== Schizosaccharomyces pombe pca1 Metacaspase-1 ==

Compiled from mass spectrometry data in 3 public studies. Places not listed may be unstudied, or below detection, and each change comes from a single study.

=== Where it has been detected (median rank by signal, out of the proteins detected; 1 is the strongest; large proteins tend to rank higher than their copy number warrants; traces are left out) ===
  cultured cells  no. 1600 of 2300 (1 study)

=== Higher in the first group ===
  phosphate-free medium for 8 h vs before starvation, in Schizosaccharomyces pombe whole-cell lysates: 1.8x
  phosphate-free medium for 12 h vs before starvation, in Schizosaccharomyces pombe whole-cell lysates: 3.1x
  phosphate-free medium for 24 h vs before starvation, in Schizosaccharomyces pombe whole-cell lysates: 6.3x
  phosphate starvation for 12 h vs phosphate-replete medium, in culture medium of Schizosaccharomyces pombe cells grown in defined synthetic medium for 12 h: quantified only in phosphate-starved (n=3)